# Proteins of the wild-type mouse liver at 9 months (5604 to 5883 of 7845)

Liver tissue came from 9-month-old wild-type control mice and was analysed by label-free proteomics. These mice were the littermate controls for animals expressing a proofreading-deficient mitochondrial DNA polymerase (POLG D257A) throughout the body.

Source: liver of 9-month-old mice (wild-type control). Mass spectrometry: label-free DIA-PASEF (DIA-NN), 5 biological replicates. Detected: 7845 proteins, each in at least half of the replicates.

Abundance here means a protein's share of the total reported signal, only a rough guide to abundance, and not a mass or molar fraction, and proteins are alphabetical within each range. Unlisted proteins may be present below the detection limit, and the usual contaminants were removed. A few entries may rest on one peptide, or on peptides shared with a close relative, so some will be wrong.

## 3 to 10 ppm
Uncharacterized protein (1810030O07Rik); RIKEN cDNA A430005L14 gene (A430005L14Rik); Uncharacterized protein (A730089K16Rik); ATP-binding cassette sub-family A member 7 (Abca7); Multidrug resistance-associated protein 1 (Abcc1); Actin-related protein 8 (Actr8); Adhesion G protein-coupled receptor E5 (Adgre5); 1-acyl-sn-glycerol-3-phosphate acyltransferase alpha (Agpat1); 1-acyl-sn-glycerol-3-phosphate acyltransferase epsilon (Agpat5); Ankyrin repeat domain-containing protein 46 (Ankrd46); Anthrax toxin receptor 2 (Antxr2); AP-5 complex subunit zeta-1 (Ap5z1); Aprataxin and PNK-like factor (Aplf); Apolipoprotein C-II (Apoc2); Histone chaperone ASF1A (Asf1a); Serine-protein kinase ATM (Atm); Ataxin-3 (Atxn3); Small ribosomal subunit protein mS38 (Aurkaip1); BAG family molecular chaperone regulator 4 (Bag4); Bromodomain adjacent to zinc finger domain protein 2A (Baz2a); Breast cancer anti-estrogen resistance protein 1 (Bcar1); Breast cancer anti-estrogen resistance protein 3 homolog (Bcar3); B-cell CLL/lymphoma 7 protein family member B (Bcl7b); Bifunctional apoptosis regulator (Bfar); Baculoviral IAP repeat-containing protein 2 (Birc2); Calcium/calmodulin-dependent protein kinase type 1D (Camk1d); Protein CASC3 (Casc3); Caveolin-2 (Cav2).
Caveolae-associated protein 3 (Cavin3); SLAM family member 5 (Cd84); Complement component C1q receptor (Cd93); Cdc42 effector protein 4 (Cdc42ep4); CCAAT/enhancer-binding protein alpha (Cebpa); Cell surface hyaluronidase (Cemip2); Centrosomal protein of 55 kDa (Cep55); Properdin (Cfp); Chromodomain-helicase-DNA-binding protein 1-like (Chd1l); Charged multivesicular body protein 2b (Chmp2b); Beta-chimaerin (Chn2); Cytosolic iron-sulfur assembly component 2A (Ciao2a); Chloride intracellular channel protein 5 (Clic5); CAP-Gly domain-containing linker protein 2 (Clip2); Metal transporter CNNM3 (Cnnm3); CCR4-NOT transcription complex subunit 8 (Cnot8); Carboxypeptidase A1 (Cpa1); Crystallin beta-gamma domain containing 1 (Crybg1); Carboxy-terminal domain RNA polymerase II polypeptide A small phosphatase 1 (Ctdsp1); Cytoplasmic tRNA 2-thiolation protein 1 (Ctu1); Protein CUSTOS (Custos); Cytochrome P450 2B19 (Cyp2b19); Cytochrome P450 2C55 (Cyp2c55); Cytochrome P450 2J6 (Cyp2j6); Cytochrome P450 3A41 (Cyp3a41a); Cholesterol 24-hydroxylase (Cyp46a1); Cytohesin-4 (Cyth4); D-2-hydroxyglutarate dehydrogenase, mitochondrial (D2hgdh).
DENN domain containing 4A (Dennd4a); DEP domain-containing protein 7 (Depdc7); Decreased expression in renal and prostate cancer protein (Derpc); ATP-dependent RNA helicase DHX8 (Dhx8); Dimethyladenosine transferase (Dimt1); Distal membrane-arm assembly complex protein 1 (Dmac1); Dynein axonemal assembly factor 10 (Dnaaf10); DnaJ homolog subfamily B member 9 (Dnajb9); DnaJ homolog subfamily C member 16 (Dnajc16); DnaJ homolog subfamily C member 30, mitochondrial (Dnajc30); DnaJ homolog subfamily C member 5 (Dnajc5); Dedicator of cytokinesis protein 9 (Dock9); Docking protein 3 (Dok3); 2-(3-amino-3-carboxypropyl)histidine synthase subunit 1 (Dph1); Diphthine methyl ester synthase (Dph5); Dr1-associated corepressor (Drap1); Dynein light chain 1, cytoplasmic (Dynll1); Eukaryotic translation initiation factor 4E type 2 (Eif4e2); Very long chain fatty acid elongase 2 (Elovl2); EGF domain-specific O-linked N-acetylglucosamine transferase (Eogt); Ephrin type-B receptor 4 (Ephb4); DNA repair endonuclease XPF (Ercc4); Ethanolamine kinase 1 (Etnk1); Exosome complex component RRP40 (Exosc3); 40-kDa huntingtin-associated protein (F8a1); Polyprotein (F8TZM2); Protein FAM107B (Fam107b); FAST kinase domain-containing protein 5, mitochondrial (Fastkd5).
Fibulin-5 (Fbln5); Fructose-1,6-bisphosphatase (FBPase 1); Four and a half LIM domains protein 3 (Fhl3); Peptidyl-prolyl cis-trans isomerase FKBP9 (Fkbp9); Folate receptor beta (Folr2); Tissue alpha-L-fucosidase (Fuca1); Plasma alpha-L-fucosidase (Fuca2); FUN14 domain-containing protein 2 (Fundc2); Tyrosine-protein kinase Fyn (Fyn); Geranylgeranyl pyrophosphate synthase (Ggps1); Growth hormone receptor (Ghr); GTPase IMAP family member GIMD1 (Gimd1); non-specific serine/threonine protein kinase (Gm14151); Guanine nucleotide-binding protein G(I)/G(S)/G(O) subunit gamma-2 (Gng2); Nucleolar GTP-binding protein 2 (Gnl2); Golgi membrane protein 1 (Golm1); GRAM domain-containing protein 2B (Gramd2b); Genetic suppressor element 1 (Gse1); General transcription factor IIE subunit 2 (Gtf2e2); General transcription factor IIH subunit 4 (Gtf2h4); GTP-binding protein 10 (Gtpbp10); Polyamine deacetylase HDAC10 (Hdac10); Histone deacetylase 3 (Hdac3); Methyltransferase HEMK2 (Hemk2); Protein-cysteine N-palmitoyltransferase HHAT-like protein (Hhatl); Homer protein homolog 2 (Homer2); Homer protein homolog 3 (Homer3); Hyaluronidase-2 (Hyal2).
Immunoglobulin heavy variable 1-78 (Ighv1-78); Immunoglobulin heavy variable 6-6 (Ighv6-6); Immunoglobulin kappa variable 3-7 (Igkv3-7); Immunoglobulin lambda variable 1 (Iglv1); Interleukin-18 (Il18); U3 small nucleolar ribonucleoprotein protein IMP3 (Imp3); Interferon regulatory factor 2-binding protein 1 (Irf2bp1); KICSTOR complex protein ITFG2 (Itfg2); Histone acetyltransferase KAT7 (Kat7); KIF-binding protein (Kifbp); Kelch-like protein 17 (Klhl17); Histone-lysine N-methyltransferase 2D (Kmt2d); EKC/KEOPS complex subunit Lage3 (Lage3); Ragulator complex protein LAMTOR2 (Lamtor2); Low density lipoprotein receptor adapter protein 1 (Ldlrap1); Serine/threonine-protein kinase LMTK2 (Lmtk2); Leucine-rich repeat-containing protein 41 (Lrrc41); Methyl-CpG-binding domain protein 1 (Mbd1); Acyl-coenzyme A thioesterase MBLAC2 (Mblac2); N(6)-adenosine-methyltransferase catalytic subunit METTL3 (Mettl3); Microfibril-associated glycoprotein 4 (Mfap4); Calcium uptake protein 1, mitochondrial (Micu1); MAP kinase-interacting serine/threonine-protein kinase 1 (Mknk1); Vacuolar fusion protein MON1 homolog B (Mon1b); Mortality factor 4-like protein 2 (Morf4l2); Large ribosomal subunit protein uL30m (Mrpl30); Unconventional myosin-If (Myo1f); Unconventional myosin-Vb (Myo5b).
Unconventional myosin-IXa (Myo9a); Nucleoporin NDC1 (Ndc1); Nuclear distribution protein nudE homolog 1 (Nde1); NADH dehydrogenase [ubiquinone] 1 alpha subcomplex subunit 1 (Ndufa1); N-terminal EF-hand calcium-binding protein 1 (Necab1); Neogenin (Neo1); Nuclear transcription factor, X-box binding-like 1 (Nfxl1); Nitric oxide synthase 3 (Nos3); Nuclear respiratory factor 1 (Nrf1); Ribosome biogenesis protein NSA2 homolog (Nsa2); 28S rRNA (cytosine-C(5))-methyltransferase (Nsun5); Cytosolic Fe-S cluster assembly factor NUBP1 (Nubp1); Numb-like protein (Numbl); Olfactory receptor (Or10a3); OTU domain-containing protein 3 (Otud3); OTU domain-containing protein 7B (Otud7b); Papilin (Papln); Protein mono-ADP-ribosyltransferase PARP10 (Parp10); InaD-like protein (Patj); Protocadherin beta-14 (Pcdhb14); cGMP-specific 3',5'-cyclic phosphodiesterase (Pde5a); Retinal rod rhodopsin-sensitive cGMP 3',5'-cyclic phosphodiesterase subunit delta (Pde6d); GPI-anchor transamidase component PIGU (Pigu); Phosphatidylinositol 4,5-bisphosphate 3-kinase catalytic subunit alpha isoform (Pik3ca); Membrane-associated phosphatidylinositol transfer protein 1 (Pitpnm1); Membrane-associated phosphatidylinositol transfer protein 2 (Pitpnm2); Phospholipid scramblase 3 (Plscr3); Plexin-B1 (Plxnb1).
DNA polymerase delta subunit 2 (Pold2); DNA-directed RNA polymerase II subunit RPB4 (Polr2d); DNA-directed RNA polymerase II subunit GRINL1A (Polr2m); Peptidyl-prolyl cis-trans isomerase-like 3 (Ppil3); Protein phosphatase 1, regulatory subunit 36 (Ppp1r36); Protein phosphatase PTC7 homolog (Pptc7); Protein kinase C alpha type (Prkca); Major prion protein (Prnp); Pre-mRNA-processing factor 39 (Prpf39); Phosphoserine aminotransferase (Psat1); PH and SEC7 domain-containing protein 3 (Psd3); Proteasome assembly chaperone 4 (Psmg4); Receptor-type tyrosine-protein phosphatase epsilon (Ptpre); PX domain-containing protein 1 (Pxdc1); Pyrin and HIN domain-containing protein 1 (Pyhin1); Rab11 family-interacting protein 5 (Rab11fip5); Rac GTPase-activating protein 1 (Racgap1); Ran-binding protein 9 (Ranbp9); Ras-related protein Rap-2b (Rap2b); RanBP-type and C3HC4-type zinc finger-containing protein 1 (Rbck1); Regulator of G-protein signaling 10 (Rgs10); RAB7A-interacting MON1-CCZ1 complex subunit 1 (Rimoc1); E3 ubiquitin-protein ligase RING2 (Rnf2); Ribosomal protein S6 kinase alpha-5 (Rps6ka5); Remodeling and spacing factor 1 (Rsf1); SAP30-binding protein (Sap30bp); Lathosterol oxidase (Sc5d); Semaphorin-4B (Sema4b).
Sentrin-specific protease 3 (Senp3); Sentrin-specific protease 7 (Senp7); Thyroxine-binding globulin (Serpina7); Histone-lysine N-methyltransferase SETD1A (Setd1a); Histone-lysine N-methyltransferase SETDB1 (Setdb1); Sphingosine-1-phosphate phosphatase 1 (Sgpp1); SH2B adapter protein 1 (Sh2b1); SID1 transmembrane family member 2 (Sidt2); Signal-induced proliferation-associated 1-like protein 1 (Sipa1l1); NAD-dependent protein lipoamidase sirtuin-4, mitochondrial (Sirt4); Solute carrier family 12 member 9 (Slc12a9); Sodium-dependent phosphate transport protein 3 (Slc17a2); Excitatory amino acid transporter 2 (Slc1a2); Sodium-dependent phosphate transporter 2 (Slc20a2); Solute carrier family 22 member 7 (Slc22a7); Solute carrier family 23 member 1 (Slc23a1); Adenosine 3'-phospho 5'-phosphosulfate transporter 1 (Slc35b2); Solute carrier family 38 member 10 (Slc38a10); Sex-limited protein (Slp); Pre-mRNA-splicing factor SLU7 (Slu7); Nonsense-mediated mRNA decay factor SMG8 (Smg8); Small integral membrane protein 7 (Smim7); Small leucine-rich protein 1 (Smlr1); Single-strand selective monofunctional uracil DNA glycosylase (Smug1); Gamma-synuclein (Sncg); Sorting nexin-30 (Snx30); Cytospin-B (Specc1); StAR-related lipid transfer protein 4 (Stard4).
StAR-related lipid transfer protein 7, mitochondrial (Stard7); Serine/threonine-protein kinase 25 (Stk25); Serine/threonine-protein kinase 26 (Stk26); Syntaxin-16 (Stx16); Transcriptional adapter 1 (Tada1); Transcription initiation factor TFIID subunit 6 (Taf6); Transcription initiation factor TFIID subunit 7 (Taf7); Phosphatidate cytidylyltransferase, mitochondrial (Tamm41); Tubulin-specific chaperone E (Tbce); Tudor domain-containing protein 3 (Tdrd3); Transcription factor EB (Tfeb); Transmembrane protein 106B (Tmem106b); BOS complex subunit TMEM147 (Tmem147); Protein kish-B (Tmem167b); Protein O-mannosyl-transferase TMEM260 (Tmem260); Transmembrane protein 87A (Tmem87a); Transmembrane protein with metallophosphoesterase domain (Tmppe); Thymosin beta-4 (Tmsb4x); Tumor necrosis factor alpha-induced protein 2 (Tnfaip2); TNFAIP3-interacting protein 1 (Tnip1); DNA topoisomerase 2-binding protein 1 (Topbp1); Torsin-2A (Tor2a); TOX high mobility group box family member 4 (Tox4); Translocating chain-associated membrane protein 2 (Tram2); Trafficking protein particle complex subunit 2-like protein (Trappc2l); tRNA (guanine(27)-N(2))-dimethyltransferase (Trmt1l); Tumor protein p53-inducible protein 11 (Trp53i11); tRNA-splicing endonuclease subunit Sen34 (Tsen34).
Tetratricopeptide repeat protein 17 (Ttc17); Golgi apparatus membrane protein TVP23 homolog B (Tvp23b); Thioredoxin-like protein 4A (Txnl4a); Non-receptor tyrosine-protein kinase TYK2 (Tyk2); Protein unc-13 homolog D (Unc13d); RING finger protein unkempt homolog (Unk); Ubiquinol-cytochrome c reductase complex assembly factor 5 (Uqcc5); Cytochrome b-c1 complex subunit 10 (Uqcr11); Upstream stimulatory factor 2 (Usf2); UV radiation resistance-associated protein (Uvrag); Vacuolar ATPase assembly protein VMA22 (Vma22); Vascular non-inflammatory molecule 3 (Vnn3); Tryptophan--tRNA ligase, mitochondrial (Wars2); WD repeat and FYVE domain-containing protein 2 (Wdfy2); WD repeat-containing protein 46 (Wdr46); WD repeat, SAM and U-box domain-containing protein 1 (Wdsub1); WAS/WASL-interacting protein family member 1 (Wipf1); Pre-mRNA-splicing regulator WTAP (Wtap); NEDD4-like E3 ubiquitin-protein ligase WWP1 (Wwp1); Exportin-6 (Xpo6); YTH domain-containing family protein 1 (Ythdf1); Protein zer-1 homolog (Zer1); mRNA decay activator protein ZFP36L1 (Zfp36l1); Zinc finger protein ZFPM1 (Zfpm1); Zinc finger FYVE domain-containing protein 16 (Zfyve16); Zinc finger protein 512 (Znf512); Zinc finger protein 593 (Znf593); Zinc-regulated GTPase metalloprotein activator 1 (Zng1).